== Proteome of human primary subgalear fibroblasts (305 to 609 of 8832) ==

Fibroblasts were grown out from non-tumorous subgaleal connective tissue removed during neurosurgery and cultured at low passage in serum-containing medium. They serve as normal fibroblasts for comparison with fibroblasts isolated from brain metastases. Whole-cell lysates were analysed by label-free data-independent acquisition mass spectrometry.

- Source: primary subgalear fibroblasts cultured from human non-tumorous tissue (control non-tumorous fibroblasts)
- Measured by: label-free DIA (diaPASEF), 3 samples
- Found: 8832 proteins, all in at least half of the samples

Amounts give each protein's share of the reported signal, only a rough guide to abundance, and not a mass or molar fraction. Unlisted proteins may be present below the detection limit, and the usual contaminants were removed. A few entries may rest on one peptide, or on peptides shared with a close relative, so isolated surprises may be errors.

305. Small ribosomal subunit protein eS25 (RPS25); 0.068%
306. Superoxide dismutase [Cu-Zn] (SOD1); 0.068%
307. Calnexin (CANX); 0.067%
308. Peptidyl-prolyl cis-trans isomerase FKBP9 (FKBP9); 0.067%
309. Large ribosomal subunit protein eL30 (RPL30); 0.067%
310. Ras-related protein Rab-10 (RAB10); 0.067%
311. Myosin regulatory light chain 12A (MYL12A); 0.067%
312. Spectrin beta chain, non-erythrocytic 1 (SPTBN1); 0.067%
313. Ras-related C3 botulinum toxin substrate 1 (RAC1); 0.067%
314. Large ribosomal subunit protein P2 (RPLP2); 0.067%
315. PDZ and LIM domain protein 5 (PDLIM5); 0.067%
316. UV excision repair protein RAD23 homolog B (RAD23B); 0.066%
317. Thy-1 membrane glycoprotein (THY1); 0.066%
318. Fructose-bisphosphate aldolase A (ALDOA); 0.066%
319. Ras-related protein Rab-5C (RAB5C); 0.066%
320. T-complex protein 1 subunit theta (CCT8); 0.066%
321. Sorting nexin-9 (SNX9); 0.066%
322. Heterogeneous nuclear ribonucleoprotein H (HNRNPH1); 0.065%
323. BTB/POZ domain-containing protein KCTD12 (KCTD12); 0.065%
324. Prohibitin-2 (PHB2); 0.065%
325. Large ribosomal subunit protein uL11 (RPL12); 0.065%
326. Cullin-associated NEDD8-dissociated protein 1 (CAND1); 0.064%
327. Myeloid-associated differentiation marker (MYADM); 0.064%
328. Alpha-centractin (ACTR1A); 0.064%
329. Nucleosome assembly protein 1-like 1 (NAP1L1); 0.064%
330. Ras-related protein Rab-33B (RAB33B); 0.064%
331. Large ribosomal subunit protein uL6 (RPL9); 0.064%
332. Heterogeneous nuclear ribonucleoprotein Q (SYNCRIP); 0.063%
333. ATP synthase F(0) complex subunit f, mitochondrial (ATP5MF); 0.063%
334. Mitogen-activated protein kinase 1 (MAPK1); 0.062%
335. Calcium/calmodulin-dependent protein kinase type II subunit delta (CAMK2D); 0.062%
336. T-complex protein 1 subunit zeta (CCT6A); 0.062%
337. Non-selective voltage-gated ion channel VDAC2 (VDAC2); 0.062%
338. POTE ankyrin domain family member F (POTEF); 0.062%
339. Sulfide:quinone oxidoreductase, mitochondrial (SQOR); 0.062%
340. Glia-derived nexin (SERPINE2); 0.062%
341. Elongation factor Tu, mitochondrial (TUFM); 0.062%
342. Small ribosomal subunit protein uS5 (RPS2); 0.062%
343. Serine--tRNA ligase, cytoplasmic (SARS1); 0.062%
344. Protein disulfide-isomerase A4 (PDIA4); 0.062%
345. Heterogeneous nuclear ribonucleoprotein M (HNRNPM); 0.061%
346. Stathmin (STMN1); 0.061%
347. Carbonyl reductase [NADPH] 1 (CBR1); 0.061%
348. Asparagine--tRNA ligase, cytoplasmic (NARS1); 0.061%
349. Glutathione S-transferase Mu 3 (GSTM3); 0.06%
350. Glucosidase 2 subunit beta (PRKCSH); 0.06%
351. 6-phosphogluconate dehydrogenase, decarboxylating (PGD); 0.06%
352. Large ribosomal subunit protein eL6 (RPL6); 0.06%
353. Calpain-2 catalytic subunit (CAPN2); 0.06%
354. T-complex protein 1 subunit beta (CCT2); 0.06%
355. Isoleucine--tRNA ligase, cytoplasmic (IARS1); 0.06%
356. Plasma membrane calcium-transporting ATPase 4 (ATP2B4); 0.06%
357. Ubiquitin-conjugating enzyme E2 N (UBE2N); 0.06%
358. Integrin beta-1 (ITGB1); 0.059%
359. Coatomer subunit beta (COPB1); 0.059%
360. Puromycin-sensitive aminopeptidase (NPEPPS); 0.059%
361. Serine/threonine-protein phosphatase PP1-alpha catalytic subunit (PPP1CA); 0.059%
362. 26S proteasome regulatory subunit 6A (PSMC3); 0.059%
363. CD166 antigen (ALCAM); 0.059%
364. Actin-related protein 2/3 complex subunit 1B (ARPC1B); 0.059%
365. Caveolae-associated protein 3 (CAVIN3); 0.059%
366. Fibronectin (FN1); 0.059%
367. Transforming protein RhoA (RHOA); 0.059%
368. Large ribosomal subunit protein uL22 (RPL17); 0.058%
369. Tropomyosin alpha-1 chain (TPM1); 0.058%
370. Sequestosome-1 (SQSTM1); 0.058%
371. Annexin A7 (ANXA7); 0.058%
372. AP-2 complex subunit beta (AP2B1); 0.058%
373. Large ribosomal subunit protein eL20 (RPL18A); 0.058%
374. Large ribosomal subunit protein uL1 (RPL10A); 0.058%
375. Proteasome activator complex subunit 1 (PSME1); 0.058%
376. Ribosome-binding protein 1 (RRBP1); 0.058%
377. Large ribosomal subunit protein uL2 (RPL8); 0.058%
378. Elongation factor 1-delta (EEF1D); 0.057%
379. EH domain-containing protein 3 (EHD3); 0.057%
380. Small ribosomal subunit protein eS6 (RPS6); 0.057%
381. Phosphoserine aminotransferase (PSAT1); 0.057%
382. Guanine nucleotide-binding protein G(i) subunit alpha-2 (GNAI2); 0.057%
383. Large ribosomal subunit protein eL24 (RPL24); 0.057%
384. Large ribosomal subunit protein eL29 (RPL29); 0.057%
385. Eukaryotic translation initiation factor 5A-1 (EIF5A); 0.057%
386. NPC intracellular cholesterol transporter 2 (NPC2); 0.057%
387. Acetyl-CoA acetyltransferase, mitochondrial (ACAT1); 0.057%
388. Ras suppressor protein 1 (RSU1); 0.057%
389. Septin-9 (SEPTIN9); 0.056%
390. Platelet-activating factor acetylhydrolase IB subunit alpha2 (PAFAH1B2); 0.056%
391. Prenylcysteine oxidase 1 (PCYOX1); 0.056%
392. Adapter SH3BGRL (SH3BGRL); 0.056%
393. Coatomer subunit gamma-2 (COPG2); 0.056%
394. Integrin alpha-V (ITGAV); 0.056%
395. Ubiquitin carboxyl-terminal hydrolase 14 (USP14); 0.056%
396. Signal transducer and activator of transcription 1-alpha/beta (STAT1); 0.056%
397. 4-trimethylaminobutyraldehyde dehydrogenase (ALDH9A1); 0.056%
398. Mitochondrial import receptor subunit TOM22 homolog (TOMM22); 0.056%
399. Proteasome subunit alpha type-6 (PSMA6); 0.055%
400. Fermitin family homolog 2 (FERMT2); 0.055%
401. Ras-related protein Rap-1b (RAP1B); 0.055%
402. Actin-related protein 2/3 complex subunit 2 (ARPC2); 0.055%
403. T-complex protein 1 subunit eta (CCT7); 0.055%
404. Ubiquitin-conjugating enzyme E2 L3 (UBE2L3); 0.055%
405. Protein S100-A10 (S100A10); 0.055%
406. Matrin-3 (MATR3); 0.055%
407. Large ribosomal subunit protein eL21 (RPL21); 0.055%
408. Target of Myb1 membrane trafficking protein (TOM1); 0.055%
409. Prohibitin 1 (PHB1); 0.055%
410. Peroxiredoxin-4 (PRDX4); 0.055%
411. T-complex protein 1 subunit epsilon (CCT5); 0.055%
412. Stress-induced-phosphoprotein 1 (STIP1); 0.054%
413. Small ribosomal subunit protein eS10 (RPS10); 0.054%
414. Small ribosomal subunit protein eS19 (RPS19); 0.054%
415. Arginine--tRNA ligase, cytoplasmic (RARS1); 0.054%
416. Stomatin-like protein 2, mitochondrial (STOML2); 0.054%
417. ADP/ATP translocase 3 (SLC25A6); 0.054%
418. Staphylococcal nuclease domain-containing protein 1 (SND1); 0.054%
419. Glycogen phosphorylase, muscle form (PYGM); 0.053%
420. Probable ATP-dependent RNA helicase DDX5 (DDX5); 0.053%
421. Protein transport protein Sec61 subunit gamma (SEC61G); 0.053%
422. Calpain-1 catalytic subunit (CAPN1); 0.053%
423. Lactoylglutathione lyase (GLO1); 0.053%
424. Peroxisomal multifunctional enzyme type 2 (HSD17B4); 0.053%
425. Large ribosomal subunit protein uL18 (RPL5); 0.052%
426. Putative hydrolase DDAH2 (DDAH2); 0.052%
427. Sarcoplasmic/endoplasmic reticulum calcium ATPase 2 (ATP2A2); 0.052%
428. Tubulin alpha-1C chain (TUBA1C); 0.052%
429. Protein FAM117A (FAM117A); 0.052%
430. Importin-9 (IPO9); 0.052%
431. EH domain-containing protein 1 (EHD1); 0.052%
432. 2-oxoglutarate dehydrogenase complex component E1 (OGDH); 0.051%
433. Coronin-1C (CORO1C); 0.051%
434. Large ribosomal subunit protein P1 (RPLP1); 0.051%
435. Large ribosomal subunit protein uL16 (RPL10); 0.051%
436. Enoyl-CoA hydratase, mitochondrial (ECHS1); 0.051%
437. Transaldolase (TALDO1); 0.051%
438. Small ribosomal subunit protein eS1 (RPS3A); 0.05%
439. Macrophage-capping protein (CAPG); 0.05%
440. Glycogenin-1 (GYG1); 0.05%
441. 10 kDa heat shock protein, mitochondrial (HSPE1); 0.05%
442. Large ribosomal subunit protein eL18 (RPL18); 0.05%
443. Annexin A11 (ANXA11); 0.05%
444. X-ray repair cross-complementing protein 6 (XRCC6); 0.05%
445. 3-hydroxyacyl-CoA dehydrogenase type-2 (HSD17B10); 0.05%
446. Ribose-phosphate pyrophosphokinase 1 (PRPS1); 0.05%
447. Proteasome subunit alpha type-4 (PSMA4); 0.049%
448. Neutral amino acid transporter B(0) (SLC1A5); 0.049%
449. Plasma membrane calcium-transporting ATPase 1 (ATP2B1); 0.049%
450. Large ribosomal subunit protein uL15 (RPL27A); 0.049%
451. Cytochrome c oxidase subunit 2 (MT-CO2); 0.049%
452. Lysosomal-associated transmembrane protein 4A (LAPTM4A); 0.049%
453. Leucine-rich repeat-containing protein 59 (LRRC59); 0.049%
454. ATPase GET3 (GET3); 0.049%
455. Polyadenylate-binding protein 1 (PABPC1); 0.049%
456. Non-histone chromosomal protein HMG-17 (HMGN2); 0.049%
457. Septin-11 (SEPTIN11); 0.049%
458. Eukaryotic translation initiation factor 3 subunit A (EIF3A); 0.048%
459. Lysosomal acid glucosylceramidase (GBA1); 0.048%
460. Drebrin (DBN1); 0.048%
461. Programmed cell death 6-interacting protein (PDCD6IP); 0.048%
462. Alpha-soluble NSF attachment protein (NAPA); 0.048%
463. Adenine phosphoribosyltransferase (APRT); 0.048%
464. Glia maturation factor beta (GMFB); 0.048%
465. Proteasome subunit beta type-2 (PSMB2); 0.048%
466. Integrin alpha-5 (ITGA5); 0.048%
467. ATP synthase F(0) complex subunit g, mitochondrial (ATP5MG); 0.048%
468. 26S proteasome regulatory subunit 10B (PSMC6); 0.047%
469. Microsomal glutathione S-transferase 1 (MGST1); 0.047%
470. Coatomer subunit alpha (COPA); 0.047%
471. Vesicle-associated membrane protein 3 (VAMP3); 0.047%
472. Eukaryotic initiation factor 4A-I (EIF4A1); 0.047%
473. Aspartate--tRNA ligase, cytoplasmic (DARS1); 0.047%
474. LIM domain only protein 7 (LMO7); 0.047%
475. ATP-dependent RNA helicase DDX3Y (DDX3Y); 0.047%
476. Spliceosome RNA helicase DDX39B (DDX39B); 0.047%
477. Rho-related GTP-binding protein RhoC (RHOC); 0.047%
478. Ras-related protein Ral-A (RALA); 0.047%
479. ADP-ribosylation factor-like protein 3 (ARL3); 0.046%
480. Tyrosine--tRNA ligase, cytoplasmic (YARS1); 0.046%
481. 3-ketoacyl-CoA thiolase, peroxisomal (ACAA1); 0.046%
482. Cathepsin K (CTSK); 0.046%
483. Vacuolar protein sorting-associated protein 29 (VPS29); 0.046%
484. Coatomer subunit delta (ARCN1); 0.046%
485. Proteasome subunit alpha type-1 (PSMA1); 0.046%
486. Calponin-3 (CNN3); 0.046%
487. Interleukin enhancer-binding factor 3 (ILF3); 0.046%
488. Gelsolin (GSN); 0.045%
489. Hsc70-interacting protein (ST13); 0.045%
490. Large ribosomal subunit protein uL29 (RPL35); 0.045%
491. Surfeit locus protein 4 (SURF4); 0.045%
492. ADP-ribosylation factor 6 (ARF6); 0.045%
493. Glutathione S-transferase 3, mitochondrial (MGST3); 0.045%
494. Secernin-1 (SCRN1); 0.045%
495. Scaffold protein ILK (ILK); 0.045%
496. Ragulator complex protein LAMTOR1 (LAMTOR1); 0.045%
497. Unconventional myosin-Id (MYO1D); 0.045%
498. Matrix metalloproteinase-14 (MMP14); 0.045%
499. OCIA domain-containing protein 1 (OCIAD1); 0.045%
500. Tryptophan--tRNA ligase, cytoplasmic (WARS1); 0.045%
501. Small ribosomal subunit protein uS10 (RPS20); 0.045%
502. Unconventional myosin-Ib (MYO1B); 0.045%
503. Vacuolar protein sorting-associated protein VTA1 homolog (VTA1); 0.044%
504. Adenylate kinase isoenzyme 1 (AK1); 0.044%
505. Very-long-chain enoyl-CoA reductase (TECR); 0.044%
506. Apoptosis-inducing factor 1, mitochondrial (AIFM1); 0.044%
507. Actin-related protein 2 (ACTR2); 0.044%
508. Protein CutA (CUTA); 0.044%
509. RNA-binding motif protein, X chromosome (RBMX); 0.044%
510. HLA class I histocompatibility antigen, A alpha chain (HLA-A); 0.044%
511. Lipoma-preferred partner (LPP); 0.043%
512. Small ribosomal subunit protein eS17 (RPS17); 0.043%
513. Calpastatin (CAST); 0.043%
514. Protein S100-A13 (S100A13); 0.043%
515. Atlastin-3 (ATL3); 0.043%
516. Sodium/potassium-transporting ATPase subunit alpha-2 (ATP1A2); 0.043%
517. X-ray repair cross-complementing protein 5 (XRCC5); 0.043%
518. Large ribosomal subunit protein eL33 (RPL35A); 0.043%
519. Bifunctional glutamate/proline--tRNA ligase (EPRS1); 0.043%
520. Aldo-keto reductase family 1 member A1 (AKR1A1); 0.042%
521. V-type proton ATPase subunit B, brain isoform (ATP6V1B2); 0.042%
522. 26S proteasome non-ATPase regulatory subunit 11 (PSMD11); 0.042%
523. V-type proton ATPase subunit d 1 (ATP6V0D1); 0.042%
524. Aspartyl/asparaginyl beta-hydroxylase (ASPH); 0.042%
525. Eukaryotic translation initiation factor 4H (EIF4H); 0.042%
526. Ras-related protein Rab-5A (RAB5A); 0.042%
527. Dihydrolipoyl dehydrogenase, mitochondrial (DLD); 0.042%
528. Nucleoside diphosphate kinase A (NME1); 0.042%
529. ATP-dependent RNA helicase A (DHX9); 0.042%
530. Carbonyl reductase [NADPH] 3 (CBR3); 0.041%
531. Transmembrane protein 43 (TMEM43); 0.041%
532. Large ribosomal subunit protein eL22 (RPL22); 0.041%
533. Protein Niban 2 (NIBAN2); 0.041%
534. Small ribosomal subunit protein eS26 (RPS26); 0.041%
535. Sterol carrier protein 2 (SCP2); 0.041%
536. Proteasome subunit alpha type-5 (PSMA5); 0.041%
537. Cytochrome P450 2U1 (CYP2U1); 0.041%
538. Dipeptidyl peptidase 4 (DPP4); 0.041%
539. Cytosol aminopeptidase (LAP3); 0.041%
540. ATP synthase peripheral stalk subunit OSCP, mitochondrial (ATP5PO); 0.041%
541. MICOS complex subunit MIC60 (IMMT); 0.041%
542. Far upstream element-binding protein 2 (KHSRP); 0.041%
543. Proteasome subunit alpha type-3 (PSMA3); 0.041%
544. Transmembrane emp24 domain-containing protein 2 (TMED2); 0.041%
545. Alpha-adducin (ADD1); 0.041%
546. Acidic leucine-rich nuclear phosphoprotein 32 family member A (ANP32A); 0.041%
547. Large ribosomal subunit protein eL32 (RPL32); 0.04%
548. Emerin (EMD); 0.04%
549. Exportin-T (XPOT); 0.04%
550. Heterogeneous nuclear ribonucleoprotein D0 (HNRNPD); 0.04%
551. Phosphoglycerate kinase 2 (PGK2); 0.04%
552. NPC intracellular cholesterol transporter 1 (NPC1); 0.04%
553. Apoptosis regulator BAX (BAX); 0.04%
554. V-type proton ATPase catalytic subunit A (ATP6V1A); 0.04%
555. Small ribosomal subunit protein eS24 (RPS24); 0.04%
556. Fumarate hydratase, mitochondrial (FH); 0.04%
557. Putative histone H2B type 2-C (H2BC20P/H2BC19P); 0.04%
558. Cytoplasmic aconitate hydratase (ACO1); 0.04%
559. Nucleolin (NCL); 0.04%
560. Adenosylhomocysteinase (AHCY); 0.04%
561. Acyl-coenzyme A thioesterase 9, mitochondrial (ACOT9); 0.04%
562. Gamma-enolase (ENO2); 0.039%
563. Large ribosomal subunit protein eL13 (RPL13); 0.039%
564. Non-selective voltage-gated ion channel VDAC3 (VDAC3); 0.039%
565. Nicotinamide N-methyltransferase (NNMT); 0.039%
566. CD9 antigen (CD9); 0.039%
567. Decorin (DCN); 0.039%
568. Small ribosomal subunit protein uS17 (RPS11); 0.039%
569. Prolow-density lipoprotein receptor-related protein 1 (LRP1); 0.039%
570. Hexokinase-1 (HK1); 0.039%
571. Small nuclear ribonucleoprotein Sm D3 (SNRPD3); 0.039%
572. Methionine--tRNA ligase, cytoplasmic (MARS1); 0.039%
573. Hypoxia up-regulated protein 1 (HYOU1); 0.039%
574. Amino acid transporter heavy chain SLC3A2 (SLC3A2); 0.039%
575. Syntaxin-binding protein 5 (STXBP5); 0.039%
576. UTP--glucose-1-phosphate uridylyltransferase (UGP2); 0.039%
577. Proteasome subunit alpha type-2 (PSMA2); 0.039%
578. Prostaglandin E synthase (PTGES); 0.039%
579. Eukaryotic translation initiation factor 3 subunit M (EIF3M); 0.039%
580. Dihydrolipoyllysine-residue acetyltransferase component of pyruvate dehydrogenase complex, mitochondrial (DLAT); 0.038%
581. Membrane-associated progesterone receptor component 1 (PGRMC1); 0.038%
582. Multifunctional protein CAD (CAD); 0.038%
583. 26S proteasome regulatory subunit 7 (PSMC2); 0.038%
584. Glutathione S-transferase kappa 1 (GSTK1); 0.038%
585. Stalled ribosome sensor GCN1 (GCN1); 0.038%
586. High mobility group protein HMG-I/HMG-Y (HMGA1); 0.038%
587. cAMP-dependent protein kinase type I-alpha regulatory subunit (PRKAR1A); 0.038%
588. Gamma-adducin (ADD3); 0.038%
589. Dynactin subunit 2 (DCTN2); 0.038%
590. Pyridoxal kinase (PDXK); 0.038%
591. Coronin-1B (CORO1B); 0.038%
592. Dihydrolipoyllysine-residue succinyltransferase component of 2-oxoglutarate dehydrogenase complex, mitochondrial (DLST); 0.038%
593. 26S proteasome non-ATPase regulatory subunit 2 (PSMD2); 0.038%
594. Bifunctional phosphoribosylaminoimidazole carboxylase/phosphoribosylaminoimidazole succinocarboxamide synthetase (PAICS); 0.038%
595. Ubiquitin-fold modifier 1 (UFM1); 0.037%
596. Small COPII coat GTPase SAR1B (SAR1B); 0.037%
597. Putative heat shock protein HSP 90-alpha A4 (HSP90AA4P); 0.037%
598. Glutaredoxin-1 (GLRX); 0.037%
599. Platelet-activating factor acetylhydrolase IB subunit beta (PAFAH1B1); 0.037%
600. Small ribosomal subunit protein eS21 (RPS21); 0.037%
601. Oxysterol-binding protein-related protein 8 (OSBPL8); 0.037%
602. Eukaryotic translation initiation factor 3 subunit C (EIF3C); 0.037%
603. Sorting nexin-3 (SNX3); 0.037%
604. N-acetyl-D-glucosamine kinase (NAGK); 0.037%
605. ATP-binding cassette sub-family B member 6 (ABCB6); 0.037%
606. Ras-related protein Rab-11A (RAB11A); 0.037%
607. 26S proteasome regulatory subunit 6B (PSMC4); 0.037%
608. Guanine nucleotide-binding protein G(s) subunit alpha isoforms XLas (GNAS); 0.037%
609. Platelet-derived growth factor receptor beta (PDGFRB); 0.037%